== NOP4 (Nucleolar protein 4), Saccharomyces cerevisiae [P37838] ==

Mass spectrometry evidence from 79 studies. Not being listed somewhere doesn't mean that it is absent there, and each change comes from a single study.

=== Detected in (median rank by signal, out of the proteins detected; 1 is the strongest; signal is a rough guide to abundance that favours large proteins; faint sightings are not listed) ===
- cultured cells  rank 950 of 3300 (65 studies, middle half 760 to 1400)

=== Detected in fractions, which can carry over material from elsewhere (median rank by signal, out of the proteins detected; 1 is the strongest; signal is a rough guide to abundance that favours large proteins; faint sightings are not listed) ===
- cultured cells, chromatin  rank 96 of 4300 (2 studies, 74 to 120)
- cultured cells, carbonate-washed membranes  rank 200 of 2900 (1 study)
- cultured cells, crude membranes  rank 240 of 3500 (1 study)
- cultured cells, pellet fraction (high molecular weight complexes)  rank 130 of 830 (1 study)
- cultured cells, ribosomes  rank 230 of 1900 (1 study)
- cultured cells, size-exclusion fraction 5 (high molecular weight)  rank 160 of 610 (1 study)
- cultured cells, 78,000 g pellet  rank 350 of 2800 (1 study)
- cultured cells, 24,000 g pellet  rank 400 of 3400 (1 study)
- cultured cells, ER membranes, Rtn1 immunoisolation  rank 280 of 1600 (1 study)
- cultured cells, 12,000 g pellet  rank 500 of 3600 (1 study)
- cultured cells, insoluble fraction  rank 470 of 3000 (2 studies, 440 to 500)
- cultured cells, nucleus  rank 570 of 3400 (2 studies, 180 to 950)
- cultured cells, mitochondria  rank 590 of 3000 (1 study)
- cultured cells, 6,000 g pellet  rank 700 of 4000 (1 study)
- cultured cells, 1,000 g pellet  rank 810 of 3900 (1 study)
- cultured cells, soluble fraction  rank 700 of 2700 (1 study)
- cultured cells, 3,000 g pellet  rank 960 of 3900 (1 study)

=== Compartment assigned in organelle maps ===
- nucleus  yeast cells

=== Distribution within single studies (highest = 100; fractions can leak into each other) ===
- fractions of cultured cells: ER membranes, Rtn1 immunoisolation 100, carbonate-washed membranes 77, crude membranes 63, whole 42
- fractions of cultured cells: 100 kDa filter retentate 100, 50 kDa filter retentate 41, 30 kDa filter retentate 20
- fractions of cultured cells: 78,000 g pellet 100, 24,000 g pellet 97, 12,000 g pellet 83, 6,000 g pellet 74, down to cytosol 15

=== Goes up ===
- Saccharomyces cerevisiae cells | 30 min recovery vs YPE growth, wild type | 2.1× (n=3)
- Saccharomyces cerevisiae cells | 2 h recovery vs YPE growth, wild type | 3.1× (n=3)

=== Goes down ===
- wild-type Saccharomyces cerevisiae cells grown in SCD medium | tunicamycin (4 h) vs untreated | 4.5× (n=4)
- wild-type Saccharomyces cerevisiae cells grown in SCD medium | tunicamycin (4 h) vs untreated, in rpn4 deletion cells | 2.7× (n=4)
- soluble fraction of Saccharomyces cerevisiae cultures | 42 °C for 30 min vs 25 °C | 4× (n=6)
- soluble fraction of Saccharomyces cerevisiae cultures | 46 °C for 10 min vs 25 °C | 8.4× (n=3)
- Saccharomyces cerevisiae chemostat cultures at dilution rate 0.2 per hour | nitrogen limitation (C/N 30) vs carbon limitation | 1.3× (n=2)
- Saccharomyces cerevisiae chemostat cultures at dilution rate 0.2 per hour | nitrogen limitation (C/N 50) vs carbon limitation | 1.7× (n=2)
- Saccharomyces cerevisiae cells grown in synthetic complete glucose medium | ups1Δ vs wild type | 1.7× (n=4)
- chromatin fraction of alpha-factor G1-arrested Saccharomyces cerevisiae cells | Zeocin vs untreated, in wild-type cells | 1.5× (n=3)
- Saccharomyces cerevisiae cells | 42 °C for 60 min vs 25 °C, wild type | 1.9× (n=3)
- Saccharomyces cerevisiae cells | 42 °C for 60 min vs 25 °C, Hsf1-depleted Msn2/4-deleted cells | 13× (n=3)
- Saccharomyces cerevisiae cells | 37 °C for 60 min vs 25 °C, Hsf1-depleted Msn2/4-deleted cells | 2.4× (n=3)
- Saccharomyces cerevisiae cells | Hsf1 depletion with Msn2/Msn4 deletion vs wild type, at 42 °C for 60 min | 6.3× (n=3); this study has 2 more such comparisons
- Saccharomyces cerevisiae BY4741 cells | 2 h glycerol at 37°C vs glucose, wild type | 1.6× (n=4)
- clarified lysate of Saccharomyces cerevisiae BY4742 cells from log-phase culture | desiccated and rehydrated soluble fraction vs total lysate | 2.1× (n=3)
- whole-cell homogenate of Saccharomyces cerevisiae (strain SSY122) cells grown in SCD medium | 8 mM DTT (2 h) vs untreated | 2.4× (n=3)
- whole-cell homogenate of Saccharomyces cerevisiae (strain SSY122) cells grown in SCD medium | 2 ug/ml tunicamycin (3 h) vs untreated | 3.4× (n=3)
- Saccharomyces cerevisiae cells | ethanol vs glucose as carbon source, wild type | 3× (n=4)
- haploid Saccharomyces cerevisiae cells grown in SCD medium | prior heat shock vs no heat shock, 20 h glucose starvation | 1.9× (n=4)

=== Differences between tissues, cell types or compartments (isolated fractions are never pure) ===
- high-speed sedimentation fractions of cross-linked lysate of Saccharomyces cerevisiae cells expressing Myc-tagged Tpk3 | pellet vs supernatant fraction, unstressed | 36× higher (n=3)
- Saccharomyces cerevisiae cells expressing Elo3 bait grown in SCD complete medium | Elo3-isolated ER membranes vs whole cell lysate | 3× lower (n=3)
- Saccharomyces cerevisiae cells expressing Rtn1 bait grown in SCD complete medium | Rtn1-isolated ER membranes vs whole cell lysate | 3.1× lower (n=3)

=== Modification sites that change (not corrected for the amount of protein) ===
- S141 phosphorylation (P37838): Saccharomyces cerevisiae cells grown in SD medium | heat shock vs exponential growth, both untreated | quantified only in heat shock untreated (n=3)
- S141 phosphorylation (P37838): Saccharomyces cerevisiae wild-type cells grown in synthetic dextrose complete medium | nitrogen starvation vs exponential growth, wild type | 2.5× lower (n=6)
- S247 phosphorylation (P37838): W303 Saccharomyces cerevisiae cells synchronized in G1 with alpha factor and released | nocodazole mitotic arrest (90 min) vs early S-phase (30 min) after release from G1 | 1.6× lower (n=3)
- S247 phosphorylation (P37838): Saccharomyces cerevisiae BY4741 cells | starvation vs exponential growth | 11× lower (n=2)
- S377 phosphorylation (P37838): Saccharomyces cerevisiae cells grown in synthetic dextrose complete medium | rim15 deletion vs wild type, both treated with rapamycin for 1 h | 2.7× lower (n=3)
- T173 phosphorylation (P37838): Saccharomyces cerevisiae wild-type cells grown in synthetic dextrose complete medium | nitrogen starvation vs exponential growth, wild type | 2.8× higher (n=6)
- T657 phosphorylation (P37838): Saccharomyces cerevisiae cells grown in synthetic dextrose complete medium | rapamycin for 1 h vs untreated, in npr1 deletion cells | 3.7× lower (n=3)
- T657 phosphorylation (P37838): W303 Saccharomyces cerevisiae cells synchronized in G1 with alpha factor and released | nocodazole mitotic arrest (90 min) vs early S-phase (30 min) after release from G1 | 2.9× lower (n=3)
- T657 phosphorylation (P37838): Saccharomyces cerevisiae BY4741 cells | starvation vs exponential growth | 2.7× higher (n=2)